# CL 74:11

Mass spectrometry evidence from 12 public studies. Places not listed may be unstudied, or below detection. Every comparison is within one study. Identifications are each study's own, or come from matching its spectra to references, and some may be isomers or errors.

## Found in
* kidney (Mus musculus) [2 studies]
* heart (Mus musculus) [2 studies]
* Huh7 cells (Homo sapiens) [1 study]
* GSC 8-11 cells (Homo sapiens) [1 study]
* BT-549 cells (Homo sapiens) [1 study]
* brain (Mus musculus) [1 study]
* retina (Mus musculus) [1 study]
* sciatic nerve (Mus musculus) [1 study]
* blood plasma (Mus musculus) [1 study]
* skeletal muscle (Mus musculus) [1 study]
* inguinal adipose tissue (Mus musculus) [1 study]
* perigonadal adipose tissue (Mus musculus) [1 study]
* gastrocnemius muscle (Rattus norvegicus) [1 study]
* heart (Rattus norvegicus) [1 study]
* kidney (Rattus norvegicus) [1 study]
* liver (Rattus norvegicus) [1 study]
* brown adipose tissue (Rattus norvegicus) [1 study]

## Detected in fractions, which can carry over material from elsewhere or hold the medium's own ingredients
* gastrocnemius muscle, mitochondria (Rattus norvegicus) [1 study]

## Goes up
* human BT-549 breast cancer cells | eleostearic acid (25 µM, 8 h) vs vehicle, both with non-targeting siRNA | 2x (n=3)

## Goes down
* heart of 75-day-old mice | high fat diet vs control diet, in wild-type mice | 1.9x (n=8)
* heart of 75-day-old mice | CHCHD10 S55L mutant vs wild type, both on control diet | 1.9x (n=8)